# Drosophila melanogaster Snx3, Sorting nexin-3

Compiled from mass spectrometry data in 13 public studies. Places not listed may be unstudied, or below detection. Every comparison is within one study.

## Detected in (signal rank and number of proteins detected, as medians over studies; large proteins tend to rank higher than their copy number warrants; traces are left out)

• prepupa: rank 1100 of 6900 (1 study)
• larva: rank 1300 of 5100 (2 studies, 1200 to 1400)
• S2 cells: rank 780 of 1400 (1 study)
• S2 cells (Drosophila melanogaster with Cricket paralysis virus): rank 810 of 1400 (1 study)
• testis: rank 1700 of 5700 (1 study)
• midgut: rank 1300 of 2400 (1 study)
• head: rank 2200 of 5300 (3 studies, 1200 to 2400)
• S2R+ cells: rank 2400 of 4200 (1 study)

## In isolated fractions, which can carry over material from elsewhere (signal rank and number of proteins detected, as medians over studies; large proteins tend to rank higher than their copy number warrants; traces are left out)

• L2-4 cells, soluble nuclear extract: rank 440 of 3800 (1 study)
• L2-4 cells, chromatin: rank 720 of 3400 (1 study)
• L2-4 cells, membranes: rank 900 of 3900 (1 study)

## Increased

• salm knockdown vs wild type [indirect flight muscles of adult Drosophila melanogaster]: 1.6x (n=2)

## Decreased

• P. entomophila infection (6 h) vs uninfected [dissected guts of adult male Drosophila melanogaster]: 1.5x (n=5)

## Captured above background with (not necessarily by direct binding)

• active TurboID-Rab2 Q65L vs inactive TurboID-Rab2 S20N [streptavidin pull-downs of biotinylated proteins from flies with pan-neuronal expression of TurboID-Rab2]: 16x (n=4)

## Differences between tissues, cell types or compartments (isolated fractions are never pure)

• jump muscle vs flight muscle [Drosophila melanogaster]: 1.4x higher (n=2)